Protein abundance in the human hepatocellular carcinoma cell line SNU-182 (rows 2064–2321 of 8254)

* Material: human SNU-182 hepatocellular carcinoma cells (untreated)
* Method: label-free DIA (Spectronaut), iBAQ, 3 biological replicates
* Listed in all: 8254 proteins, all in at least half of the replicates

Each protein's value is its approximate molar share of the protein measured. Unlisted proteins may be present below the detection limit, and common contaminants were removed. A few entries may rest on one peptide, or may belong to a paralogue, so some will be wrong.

Hepatocyte growth factor-regulated tyrosine kinase substrate (HGS): 34 ppm; FLYWCH family member 2 (FLYWCH2): 34 ppm; UDP-N-acetylhexosamine pyrophosphorylase (UAP1): 34 ppm; Survival of motor neuron-related-splicing factor 30 (SMNDC1): 34 ppm; Pyruvate dehydrogenase phosphatase regulatory subunit, mitochondrial (PDPR): 34 ppm; Serpin B8 (SERPINB8): 34 ppm; Exportin-5 (XPO5): 34 ppm; Small nuclear ribonucleoprotein F (SNRPF): 34 ppm; Pre-rRNA-processing protein TSR1 homolog (TSR1): 34 ppm; NADH dehydrogenase [ubiquinone] iron-sulfur protein 8, mitochondrial (NDUFS8): 34 ppm; FAS-associated death domain protein (FADD): 34 ppm; Fumarylacetoacetase (FAH): 34 ppm; Rhotekin (RTKN): 34 ppm.
m-AAA protease-interacting protein 1, mitochondrial (MAIP1): 34 ppm; Transcription elongation factor SPT4 (SUPT4H1): 34 ppm; Vacuolar protein sorting-associated protein 4A (VPS4A): 34 ppm; Coiled-coil domain-containing protein 25 (CCDC25): 34 ppm; Small ribosomal subunit protein mS31 (MRPS31): 34 ppm; Protein cornichon homolog 4 (CNIH4): 34 ppm; CCHC-type zinc finger nucleic acid binding protein (CNBP): 34 ppm; Vesicle-associated membrane protein 3 (VAMP3): 34 ppm; Proteasome activator complex subunit 2 (PSME2): 34 ppm; D-aminoacyl-tRNA deacylase 1 (DTD1): 34 ppm; Catalase (CAT): 34 ppm; Diphosphomevalonate decarboxylase (MVD): 34 ppm; Procathepsin L (CTSL): 34 ppm.
Pre-mRNA-splicing factor RBM22 (RBM22): 34 ppm; Armadillo repeat-containing X-linked protein 3 (ARMCX3): 34 ppm; Estradiol 17-beta-dehydrogenase 11 (HSD17B11): 34 ppm; Cytosolic purine 5'-nucleotidase (NT5C2): 34 ppm; Isovaleryl-CoA dehydrogenase, mitochondrial (IVD): 34 ppm; Serine hydrolase RBBP9 (RBBP9): 34 ppm; Hydroxysteroid dehydrogenase-like protein 2 (HSDL2): 34 ppm; Cytosolic iron-sulfur assembly component 2B (CIAO2B): 34 ppm; Thioredoxin reductase 2, mitochondrial (TXNRD2): 34 ppm; Ribosome biogenesis protein WDR12 (WDR12): 34 ppm; 5'-deoxynucleotidase HDDC2 (HDDC2): 34 ppm; Tyrosine-protein kinase CSK (CSK): 34 ppm; Putative protein-lysine deacylase ABHD14B (ABHD14B): 33 ppm.
Oxidized purine nucleoside triphosphate hydrolase (NUDT1): 33 ppm; Negative elongation factor E (NELFE): 33 ppm; Mitochondrial pyruvate carrier 2 (MPC2): 33 ppm; Holocytochrome c-type synthase (HCCS): 33 ppm; ATP-dependent clpX-like chaperone, mitochondrial (CLPX): 33 ppm; DNA-directed RNA polymerases I and III subunit RPAC1 (POLR1C): 33 ppm; Ester hydrolase C11orf54 (C11orf54): 33 ppm; Cytidine deaminase (CDA): 33 ppm; TBC1 domain family member 15 (TBC1D15): 33 ppm; E3 UFM1-protein ligase 1 (UFL1): 33 ppm; VIP36-like protein (LMAN2L): 33 ppm; Probable ATP-dependent RNA helicase DDX56 (DDX56): 33 ppm; Ras-related protein Rap-2b (RAP2B): 33 ppm.
Inositol 1,4,5-triphosphate receptor associated 2 (IRAG2): 33 ppm, seen in 2 of 3; Alpha-ketoglutarate-dependent dioxygenase FTO (FTO): 33 ppm; Dimethyladenosine transferase (DIMT1): 33 ppm; Importin-4 (IPO4): 33 ppm; Outer mitochondrial transmembrane helix translocase (ATAD1): 33 ppm; Ribulose-phosphate 3-epimerase (RPE): 33 ppm; Large ribosomal subunit protein bL19m (MRPL19): 33 ppm; WD repeat-containing protein 82 (WDR82): 33 ppm; CUGBP Elav-like family member 1 (CELF1): 33 ppm; STE20-like serine/threonine-protein kinase (SLK): 33 ppm; Glucose 1,6-bisphosphate synthase (PGM2L1): 33 ppm; Large ribosomal subunit protein mL54 (MRPL54): 33 ppm; Protein RRP5 homolog (PDCD11): 33 ppm.
Nucleoside diphosphate kinase 3 (NME3): 33 ppm; Dehydrogenase/reductase SDR family member 4 (DHRS4): 33 ppm; Transmembrane protein 214 (TMEM214): 33 ppm; Bifunctional arginine demethylase and lysyl-hydroxylase JMJD6 (JMJD6): 33 ppm; Pumilio homolog 3 (PUM3): 33 ppm; Small ribosomal subunit protein uS2m (MRPS2): 33 ppm; Glutathione S-transferase 3, mitochondrial (MGST3): 33 ppm; Kinesin light chain 4 (KLC4): 33 ppm; Uncharacterized protein FLJ45252 (Q6ZSR9): 33 ppm; Nuclear pore complex protein Nup107 (NUP107): 33 ppm; Large ribosomal subunit protein uL14m (MRPL14): 33 ppm; Gamma-aminobutyric acid receptor-associated protein-like 1 (GABARAPL1): 33 ppm; BOS complex subunit NOMO2 (NOMO2): 33 ppm.
Dihydropyrimidinase-related protein 5 (DPYSL5): 32 ppm; Multivesicular body subunit 12A (MVB12A): 32 ppm; Zinc finger Ran-binding domain-containing protein 2 (ZRANB2): 32 ppm; Scaffold attachment factor B1 (SAFB): 32 ppm; Condensin complex subunit 2 (NCAPH): 32 ppm; Myoferlin (MYOF): 32 ppm; Cell cycle and apoptosis regulator protein 2 (CCAR2): 32 ppm; ADP-ribosylation factor 6 (ARF6): 32 ppm; Nuclear pore membrane glycoprotein 210 (NUP210): 32 ppm; Phosducin-like protein 3 (PDCL3): 32 ppm; Solute carrier family 12 member 2 (SLC12A2): 32 ppm; Prostaglandin G/H synthase 2 (PTGS2): 32 ppm; H/ACA ribonucleoprotein complex subunit 2 (NHP2): 32 ppm.
Deubiquitinase OTUD6B (OTUD6B): 32 ppm; Translocation protein SEC62 (SEC62): 32 ppm; Oxaloacetate tautomerase FAHD2A, mitochondrial (FAHD2A): 32 ppm; Replication factor C subunit 2 (RFC2): 32 ppm; Ras-related protein Rap-2c (RAP2C): 32 ppm; High mobility group protein 20A (HMG20A): 32 ppm; Short/branched chain specific acyl-CoA dehydrogenase, mitochondrial (ACADSB): 32 ppm; Melanoma-associated antigen 9 (MAGEA9): 32 ppm; Dynactin subunit 4 (DCTN4): 32 ppm; Plasma membrane calcium-transporting ATPase 1 (ATP2B1): 32 ppm; AP-3 complex subunit beta-1 (AP3B1): 32 ppm; Nitric oxide synthase-interacting protein (NOSIP): 32 ppm; Syntaxin-12 (STX12): 32 ppm.
Myc box-dependent-interacting protein 1 (BIN1): 32 ppm; Serine/threonine-protein phosphatase 2B catalytic subunit beta isoform (PPP3CB): 32 ppm; AT-rich interactive domain-containing protein 3A (ARID3A): 32 ppm; Nuclear pore complex protein Nup133 (NUP133): 32 ppm; Ubiquitin-like modifier-activating enzyme 6 (UBA6): 32 ppm; Vesicle transport protein GOT1B (GOLT1B): 32 ppm; Leucine-rich repeat-containing protein 57 (LRRC57): 32 ppm; Delta(14)-sterol reductase LBR (LBR): 32 ppm; Guanine nucleotide exchange factor VAV2 (VAV2): 32 ppm; Tight junction protein 1 (TJP1): 32 ppm; Apoptotic chromatin condensation inducer in the nucleus (ACIN1): 32 ppm; Peptidyl-prolyl cis-trans isomerase-like 4 (PPIL4): 32 ppm; Thymidylate synthase (TYMS): 32 ppm.
RNA-binding protein Musashi homolog 2 (MSI2): 32 ppm; Adenylate kinase isoenzyme 5 (AK5): 32 ppm; Large ribosomal subunit protein uL22m (MRPL22): 31 ppm; Elongation factor Ts, mitochondrial (TSFM): 31 ppm; Ubiquitin carboxyl-terminal hydrolase 7 (USP7): 31 ppm; Zinc finger protein 444 (ZNF444): 31 ppm; Transmembrane protein 256 (TMEM256): 31 ppm; Phosphatidylinositol-3-phosphatase SAC1 (SACM1L): 31 ppm; Transcriptional regulator protein Pur-beta (PURB): 31 ppm; Sorting nexin-4 (SNX4): 31 ppm; Threonylcarbamoyl-AMP synthase (YRDC): 31 ppm; KRR1 small subunit processome component homolog (KRR1): 31 ppm; Damage-control phosphatase ARMT1 (ARMT1): 31 ppm.
Mesoderm-specific transcript homolog protein (MEST): 31 ppm; Collagen alpha-1(II) chain (COL2A1): 31 ppm; E3 ubiquitin-protein ligase TRIM11 (TRIM11): 31 ppm; Protein kish-A (TMEM167A): 31 ppm; NADH dehydrogenase [ubiquinone] 1 beta subcomplex subunit 5, mitochondrial (NDUFB5): 31 ppm; Importin subunit alpha-5 (KPNA1): 31 ppm; Nibrin (NBN): 31 ppm; ER membrane protein complex subunit 4 (EMC4): 31 ppm; Presequence protease, mitochondrial (PITRM1): 31 ppm; Heterogeneous nuclear ribonucleoprotein L-like (HNRNPLL): 31 ppm; Periodic tryptophan protein 1 homolog (PWP1): 31 ppm; NADH dehydrogenase [ubiquinone] iron-sulfur protein 6, mitochondrial (NDUFS6): 31 ppm; Arginine and glutamate-rich protein 1 (ARGLU1): 31 ppm.
Transmembrane emp24 domain-containing protein 1 (TMED1): 31 ppm; Translation initiation factor eIF2B subunit gamma (EIF2B3): 31 ppm; 1-phosphatidylinositol 4,5-bisphosphate phosphodiesterase gamma-1 (PLCG1): 31 ppm; Aflatoxin B1 aldehyde reductase member 2 (AKR7A2): 31 ppm; Transcription elongation factor SPT5 (SUPT5H): 31 ppm; WD repeat-containing protein 18 (WDR18): 31 ppm; Alpha-parvin (PARVA): 31 ppm; Porphobilinogen deaminase (HMBS): 31 ppm; Pre-mRNA 3'-end-processing factor FIP1 (FIP1L1): 31 ppm; Procollagen-lysine,2-oxoglutarate 5-dioxygenase 2 (PLOD2): 31 ppm; Growth hormone-inducible transmembrane protein (GHITM): 31 ppm; Mitochondrial glutamate carrier 1 (SLC25A22): 31 ppm; Acyl-coenzyme A diphosphatase NUDT19 (NUDT19): 31 ppm.
BRISC complex subunit Abraxas 2 (ABRAXAS2): 31 ppm; Vesicle transport through interaction with t-SNAREs homolog 1B (VTI1B): 31 ppm; NADH dehydrogenase [ubiquinone] 1 beta subcomplex subunit 3 (NDUFB3): 31 ppm; Protein FAM162A (FAM162A): 31 ppm; Myb-binding protein 1A (MYBBP1A): 31 ppm; Isocitrate dehydrogenase [NAD] subunit gamma, mitochondrial (IDH3G): 31 ppm; Large ribosomal subunit protein mL39 (MRPL39): 31 ppm; Ubiquitin-conjugating enzyme E2 T (UBE2T): 31 ppm; S-adenosylhomocysteine hydrolase-like protein 1 (AHCYL1): 31 ppm; KIF-binding protein (KIFBP): 31 ppm; Small ribosomal subunit protein uS9m (MRPS9): 31 ppm; Reactive oxygen species modulator 1 (ROMO1): 31 ppm; Neuroguidin (NGDN): 30 ppm.
Endothelial protein C receptor (PROCR): 30 ppm; COP9 signalosome complex subunit 7b (COPS7B): 30 ppm; Peflin (PEF1): 30 ppm; ATP synthase F(0) complex subunit 8 (MT-ATP8): 30 ppm; NADH-cytochrome b5 reductase 1 (CYB5R1): 30 ppm; Extended synaptotagmin-2 (ESYT2): 30 ppm; BAG family molecular chaperone regulator 2 (BAG2): 30 ppm; Small ribosomal subunit protein uS15m (MRPS15): 30 ppm; Nuclear transcription factor Y subunit alpha (NFYA): 30 ppm; Spliceosome associated factor 3, U4/U6 recycling protein (SART3): 30 ppm; Dihydrofolate reductase (DHFR): 30 ppm; Protein NDRG3 (NDRG3): 30 ppm; Protein O-glucosyltransferase 3 (POGLUT3): 30 ppm.
Stromal interaction molecule 1 (STIM1): 30 ppm; Ribonuclease H2 subunit A (RNASEH2A): 30 ppm; Polypeptide N-acetylgalactosaminyltransferase 1 (GALNT1): 30 ppm; LEM domain-containing protein 2 (LEMD2): 30 ppm; Golgi apparatus protein 1 (GLG1): 30 ppm; Protein transport protein Sec61 subunit alpha isoform 2 (SEC61A2): 30 ppm; Selenoprotein H (SELENOH): 30 ppm; Large ribosomal subunit protein uL1m (MRPL1): 30 ppm; Galactosylgalactosylxylosylprotein 3-beta-glucuronosyltransferase 3 (B3GAT3): 30 ppm; cGMP-specific 3',5'-cyclic phosphodiesterase (PDE5A): 30 ppm; Protein diaphanous homolog 1 (DIAPH1): 30 ppm; Cell division cycle and apoptosis regulator protein 1 (CCAR1): 30 ppm; Molybdopterin synthase sulfur carrier subunit (MOCS2): 30 ppm.
Bifunctional coenzyme A synthase (COASY): 30 ppm; Ubiquitin-like modifier-activating enzyme 5 (UBA5): 30 ppm; CCAAT/enhancer-binding protein zeta (CEBPZ): 30 ppm; V-type proton ATPase subunit D (ATP6V1D): 30 ppm; Retinol dehydrogenase 14 (RDH14): 30 ppm; Ras-related protein Rab-5B (RAB5B): 30 ppm; UV excision repair protein RAD23 homolog A (RAD23A): 30 ppm; Nuclear pore glycoprotein p62 (NUP62): 30 ppm; Toll-interacting protein (TOLLIP): 30 ppm; SWI/SNF-related matrix-associated actin-dependent regulator of chromatin subfamily B member 1 (SMARCB1): 30 ppm; Core histone macro-H2A.2 (MACROH2A2): 30 ppm; Phosphatidylinositol 3,4,5-trisphosphate 5-phosphatase 2 (INPPL1): 30 ppm; Large ribosomal subunit protein mL64 (GADD45GIP1): 30 ppm.
Enoyl-CoA delta isomerase 2 (ECI2): 30 ppm; ATP synthase peripheral stalk subunit F6, mitochondrial (ATP5PF): 30 ppm; Calcium homeostasis endoplasmic reticulum protein (CHERP): 30 ppm; Tyrosine-protein phosphatase non-receptor type 2 (PTPN2): 30 ppm; U3 small nucleolar ribonucleoprotein protein IMP4 (IMP4): 30 ppm; Protein PALS2 (PALS2): 30 ppm; V-type proton ATPase 16 kDa proteolipid subunit c (ATP6V0C): 30 ppm; Cystathionine beta-synthase (CBS): 30 ppm; Golgi-associated PDZ and coiled-coil motif-containing protein (GOPC): 30 ppm; DNA-directed RNA polymerase II subunit RPB3 (POLR2C): 30 ppm; Exosome complex component 10 (EXOSC10): 30 ppm; Epidermal growth factor receptor substrate 15-like 1 (EPS15L1): 30 ppm; Importin subunit alpha-7 (KPNA6): 30 ppm.
Unconventional myosin-VI (MYO6): 30 ppm; Tubulin alpha-4A chain (TUBA4A): 30 ppm; Cullin-3 (CUL3): 29 ppm; Mitochondrial fission factor (MFF): 29 ppm; Focal adhesion kinase 1 (PTK2): 29 ppm; Acetoacetyl-CoA synthetase (AACS): 29 ppm; Hippocalcin-like protein 1 (HPCAL1): 29 ppm; Lumican (LUM): 29 ppm; Rab-like protein 3 (RABL3): 29 ppm; Double-strand-break repair protein rad21 homolog (RAD21): 29 ppm; Phosphatidylinositol 5-phosphate 4-kinase type-2 gamma (PIP4K2C): 29 ppm; Trafficking protein particle complex subunit 4 (TRAPPC4): 29 ppm; Secretory carrier-associated membrane protein 2 (SCAMP2): 29 ppm.
Protein PRRC2C (PRRC2C): 29 ppm; CDK5 regulatory subunit-associated protein 3 (CDK5RAP3): 29 ppm; Proto-oncogene tyrosine-protein kinase Src (SRC): 29 ppm; Glutaredoxin-related protein 5, mitochondrial (GLRX5): 29 ppm; Protein disulfide-isomerase A5 (PDIA5): 29 ppm; Sepiapterin reductase (SPR): 29 ppm; Renin receptor (ATP6AP2): 29 ppm; Mannose-1-phosphate guanylyltransferase regulatory subunit alpha (GMPPA): 29 ppm; Probable N-acetyltransferase 14 (NAT14): 29 ppm; UDP-glucose 4-epimerase (GALE): 29 ppm; Golgi phosphoprotein 3 (GOLPH3): 29 ppm; AP-1 complex subunit beta-1 (AP1B1): 29 ppm; CD59 glycoprotein (CD59): 29 ppm.
DnaJ homolog subfamily C member 2 (DNAJC2): 29 ppm; Ras-related protein Rab-13 (RAB13): 29 ppm; SH2/SH3 adapter protein NCK1 (NCK1): 29 ppm; Nucleolar protein 6 (NOL6): 29 ppm; tRNA (guanine-N(7)-)-methyltransferase (METTL1): 29 ppm; La-related protein 4 (LARP4): 29 ppm; Nuclear pore complex protein Nup98-Nup96 (NUP98): 29 ppm; Protein O-GlcNAcase (OGA): 29 ppm; Ribosomal protein uL24-like (RPL26L1): 29 ppm; Disks large homolog 1 (DLG1): 29 ppm; Rho-related GTP-binding protein RhoG (RHOG): 29 ppm.